Title: Homo sapiens Peroxisome proliferator activated receptor interacting complex protein (PRIC295) [E1NZA1]

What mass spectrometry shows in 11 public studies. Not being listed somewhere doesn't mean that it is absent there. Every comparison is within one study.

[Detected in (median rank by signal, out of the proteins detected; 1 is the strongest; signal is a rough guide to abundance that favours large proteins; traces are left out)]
- T2 cells; #24 of 4700 (1 study)
- coronary artery smooth muscle cells; #440 of 3600 (2 studies, 380 to 500)
- craniopharyngioma; #700 of 5300 (1 study)
- gingival fibroblasts (Homo sapiens with Human alphaherpesvirus 1); #890 of 5200 (1 study)
- liver microtissues; #560 of 1300 (1 study)
- hTERT-BJ-5ta fibroblasts; #950 of 2300 (1 study)
- blood platelets; #1300 of 4100 (1 study)
- neutrophils; #1500 of 2500 (1 study)

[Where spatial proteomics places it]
- stress granule; HEK293 cells

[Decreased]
- interferon gamma (M1 polarisation) vs M-CSF-only control [surface proteins of human monocyte-derived macrophages differentiated in culture from CD14+ blood monocytes]: 1.6x (n=2)